Title: Homo sapiens ENSG00000111780, Glutamyl-tRNA(Gln) amidotransferase subunit C, mitochondrial

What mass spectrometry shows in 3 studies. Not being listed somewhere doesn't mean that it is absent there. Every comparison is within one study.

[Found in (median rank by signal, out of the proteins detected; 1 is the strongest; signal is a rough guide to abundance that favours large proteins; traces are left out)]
- hESC-derived organoids	no. 1500 of 7200 (1 study)
- stem cell-derived islets	no. 1500 of 4700 (1 study)

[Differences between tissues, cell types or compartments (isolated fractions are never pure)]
- Homo sapiens | whole adipose tissue vs stromal vascular fraction | 1.6× higher (n=7)